Partitioning protein REP1 (REP1) in Saccharomyces cerevisiae

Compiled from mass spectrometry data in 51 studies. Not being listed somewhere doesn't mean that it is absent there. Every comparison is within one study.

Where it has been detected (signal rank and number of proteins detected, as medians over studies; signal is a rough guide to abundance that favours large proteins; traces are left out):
- cultured cells; rank 1700 of 3700 (43 studies, middle half 1300 to 2000)
- meiotic cells; rank 1400 of 2600 (1 study)

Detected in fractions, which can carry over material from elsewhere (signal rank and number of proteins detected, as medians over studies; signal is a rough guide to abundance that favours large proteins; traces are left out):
- cultured cells, ribosomes; rank 550 of 1900 (1 study)
- cultured cells, chromatin; rank 950 of 4600 (1 study)
- cultured cells, nucleus; rank 930 of 3400 (1 study)

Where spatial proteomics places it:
- nucleus; yeast cells

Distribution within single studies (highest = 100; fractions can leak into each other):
- fractions of cultured cells: 78,000 g pellet 100, 24,000 g pellet 95, 12,000 g pellet 83, 6,000 g pellet 68, down to cytosol 34

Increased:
- 42 °C for 60 min vs 25 °C, wild type [Saccharomyces cerevisiae cells]: 3.1× (n=3)
- 42 °C for 60 min vs 25 °C, Hsf1-depleted Msn2/4-deleted cells [Saccharomyces cerevisiae cells]: 3.2× (n=3)
- 37 °C for 60 min vs 25 °C, Hsf1-depleted Msn2/4-deleted cells [Saccharomyces cerevisiae cells]: 3.3× (n=3)
- Hsf1 depletion with Msn2/Msn4 deletion vs wild type, at 37 °C for 60 min [Saccharomyces cerevisiae cells]: 3.6× (n=3); this study has 3 more such comparisons
- ubc4 deletion vs wild type [exponentially growing Saccharomyces cerevisiae W303 cells in YEPD medium at 25 °C]: 1.6× (n=3)
- prior heat shock vs no heat shock, 1 h glucose starvation with antimycin A [haploid Saccharomyces cerevisiae cells grown in SCD medium]: 1.7× (n=4)

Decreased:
- rpn4 deletion vs wild type, both untreated [wild-type Saccharomyces cerevisiae cells grown in SCD medium]: 2.1× (n=4)
- desiccated and rehydrated soluble fraction vs total lysate [clarified lysate of Saccharomyces cerevisiae BY4742 cells from log-phase culture]: 2× (n=3)
- PSD1 overexpression import stress vs no stress [whole-cell lysates of W303 yeast expressing V5-Pdr3]: 1.8× (n=3)

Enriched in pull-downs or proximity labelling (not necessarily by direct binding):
- GFP-Sgt1 pull-down vs GFP alone, at 30 °C [anti-GFP pull-downs from Saccharomyces cerevisiae cells expressing GFP or GFP-Sgt1]: 2× (n=4)
- GFP-Sgt1 pull-down vs GFP alone, after heat shock at 42 °C for 30 min [anti-GFP pull-downs from Saccharomyces cerevisiae cells expressing GFP or GFP-Sgt1]: 2.3× (n=4)

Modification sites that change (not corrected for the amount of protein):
- S264 phosphorylation (P03871): nitrogen starvation vs exponential growth, wild type [Saccharomyces cerevisiae wild-type cells grown in synthetic dextrose complete medium]: 1.9× lower (n=6)